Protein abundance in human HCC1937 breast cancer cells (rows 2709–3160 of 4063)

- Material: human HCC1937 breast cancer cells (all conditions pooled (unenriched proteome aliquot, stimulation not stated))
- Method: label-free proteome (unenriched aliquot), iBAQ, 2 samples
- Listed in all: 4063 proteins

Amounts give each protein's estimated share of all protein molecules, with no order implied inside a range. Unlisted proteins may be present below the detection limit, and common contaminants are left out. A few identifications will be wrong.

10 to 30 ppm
- ABHD16A
- ACP2
- ACSF3
- AKAP8L
- AP2A2
- APP
- ARMC10
- ASCC2
- ATP6AP1
- BABAM1
- BNIP2
- C11orf68
- CA8
- CALCOCO2
- CBFB
- CBS
- CD59
- CGN
- CKS1B
- CLIC6
- CLPB
- CLPTM1
- CMTR1
- CORO7
- CPPED1
- CROCC
- DHX38
- DNAJB6
- DNAJC13
- DNAJC2
- DNMT1
- DPH6
- DSN1
- DTD1
- EARS2
- EDC3
- EI24
- EIF2D
- ELF1
- ELOVL7
- ERAL1
- ERAP2
- ETFDH
- EXOSC10
- FAM177A1
- FLAD1
- FNBP1L
- FUCA1
- GAA
- GDA
- GFM2
- GFPT2
- GNPDA2
- GOLGB1
- GON7
- GPX4
- GRK2
- GTF2E2
- HSF1
- IPO8
- LANCL2
- LCLAT1
- LIN28A
- LLGL1
- LNPK
- LRBA
- LRRFIP1
- MCAT
- MED20
- METAP1
- MFN1
- MINK1
- MOCS3
- MRPL37
- MRPL58
- MRPS15
- MRPS18A
- MTARC1
- MTHFD1L
- NDRG2
- NDUFAF1
- NDUFB5
- NEBL
- NFKB2
- NOLC1
- NOP58
- NUDT16
- NUMA1
- OPTN
- PDCL3
- PDE12
- PDK3
- PDS5A
- PHAX
- PIGK
- PKN2
- PLD3
- POLR2B
- PPM1H
- PPOX
- PPP1R13L
- PPP4R2
- PPP4R3A
- PREPL
- PRMT6
- PSIP1
- PUS1
- PUS7
- QRSL1
- QTRT1
- RAB20
- RAB23
- RABEPK
- RABGGTA
- RANBP9
- RAP1GDS1
- RMND5A
- RPAP3
- RPRD1A
- RRAGA/RRAGB
- SCAF4
- SCYL2
- SDC1
- SEC24D
- SEC61A2/SEC61A1
- SHOC2
- SLC25A22
- SLC67A1
- SNAP23
- SORL1
- STRIP1
- STRN3
- STX8
- SUN2
- SYMPK
- TBL2
- TLE3
- TNPO2
- TOM1
- TRADD
- TRAPPC5
- TSEN34
- TXNRD2
- UBAC1
- UBE2Q1
- UBQLN2
- VEZF1
- VPS33A
- WDHD1
- YIF1A
- ZDHHC13
- ZFPL1

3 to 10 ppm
- ABCB10
- ABCC1
- ACAA1
- ACBD6
- ACSS1
- ACTR10
- AGFG1
- AGO2/AGO3/AGO1
- AGRN
- AKT2
- ALG11
- ALG13
- ALG5
- ANKHD1
- ANXA4
- APOO
- ARHGAP18
- ARHGEF1
- ARL15
- ARMC8
- ARPP19
- ARRDC1
- ASCC1
- ASCC3
- ASMTL
- ATP13A1
- ATPAF2
- ATXN3
- ATXN7L3B
- AURKA
- BAIAP2L1
- BLOC1S3
- BMS1
- CALD1
- CARMIL1
- CASP7
- CCDC124
- CCNB2
- CCNY
- CCZ1/CCZ1B
- CDC123
- CDC42BPB
- CDKN2AIP
- CFAP298
- CHID1
- CHMP7
- CIAO1
- CNOT11
- CNOT6L/CNOT6
- COG2
- COG4
- COG6
- COQ6
- CPD
- CPSF1
- CRELD2
- CROT
- CRYL1
- CSTF3
- CUL1
- CWF19L2
- CXorf38
- CYB5R2
- DAP
- DDB2
- DDX19B
- DENND10/DENND10P1
- DENR
- DHX29
- DKC1
- DMAC2
- DNAJC1
- DPF2
- DPP7
- DTX3L
- EBNA1BP2
- ECE1
- ECT2
- EFL1
- ELAPOR1
- EMC8
- EPS15
- EPS8
- EXOC1
- EXOC8
- FAM107B
- FAM83H
- FCSK
- FMN1
- GAK
- GALNT3
- GALNT6
- GATAD2B
- GINS4
- GLG1
- GOLGA3
- GOLPH3L
- GPKOW
- GPRC5C
- HINT3
- HIRIP3
- HK2
- HLA-C
- HOOK3
- IFI16
- IFIT1
- IFT80/TRIM59
- IGBP1
- IKBIP
- IL1RAP
- IMPDH1
- IRF2BP2
- IRF3
- ITGA5
- ITGB5
- IWS1
- KCTD1/KCTD21
- KCTD12
- KGD4
- KIAA1143
- KIF11
- KIF13B
- KIF2C
- KLC3
- KLC4
- KLHDC7B
- LACTB
- LAMB1
- LAMB3
- LAMC2
- LEMD2
- LEO1
- LLGL2
- LMF2
- LPCAT2
- LRRC40
- LRSAM1
- LYSMD1
- MAGEB2
- MAGT1
- MAP2K3
- MAP9
- MBD2
- MCMBP
- MED15
- METTL13
- METTL3
- MIA3
- MICU1
- MON2
- MPZL1
- MROH1
- MRPL45
- MRPS18B
- MRPS30
- MRTO4
- MTFR1L
- MTMR1
- NAA35
- NCAPH
- NDE1
- NECTIN1
- NEK6
- NIBAN1
- NMD3
- NNMT
- NOB1
- NPEPL1
- NR2C2AP
- NUDT4
- NUF2
- NUP205
- OCRL
- OGT
- OPLAH
- OSBPL11
- OTUD6B
- OXR1
- PANX1
- PARD3
- PCDH1
- PDCL
- PDPR
- PDS5B
- PFKFB3
- PHF6
- PHYH
- PIK3C3
- PIK3R4
- PIP4K2A
- PIP4K2B
- PISD
- PITPNA
- PKP2
- PLBD1
- PLBD2
- PLCG2
- PNO1
- POLDIP3
- POLR2E
- POLR3F
- PPAT
- PRCC
- PRIM1
- PRMT3
- PRRC2C
- PTPN12
- PTPN23
- PTPN6
- QPRT
- RAB11FIP1
- RAB24
- RAB32
- RABL6
- RANBP10
- RASA1
- RAVER1
- RBM27
- RETREG3
- RHOT1
- RIF1
- RIMOC1
- RING1
- RIPK1
- RNF40
- ROCK1
- RPS10-NUDT3
- RPS27L
- RPS6KA3
- RRP12
- RTL8C/RTL8A/RTL8B
- SAFB
- SCRN3
- SEC23IP
- SEL1L
- SELENOI
- SEPTIN5
- SERPINA6
- SHARPIN
- SHC1
- SKIC3
- SLC25A17
- SLC27A4
- SLC35F2
- SLC4A1AP
- SLK
- SMAD2
- SMARCC2
- SMPD4
- SMPDL3B
- SMYD3
- SMYD5
- SNX24
- SRPK1
- STAT5B/STAT5A
- STIM1
- STK38
- STMN1
- STX3
- SUPT5H
- TACC3
- TAF9B/TAF9
- TAP1
- TBC1D10B
- TBCD
- THUMPD3
- TJP3
- TMEM245
- TMEM63A
- TMEM65
- TMTC3
- TOMM20
- TOR1AIP2
- TOX4
- TRA2A
- TRIM33
- TRUB1
- TUBA1A
- TXLNG
- UBE4A
- UBXN6
- UPF2
- USP11
- USP8
- UTRN
- VAV2
- VMP1
- VPS26B
- VPS36
- VPS51
- WDFY1
- WDR12
- WDR4
- WDR70
- WNK1
- WRNIP1
- YME1L1
- YTHDF2
- ZNF622
- ZSWIM8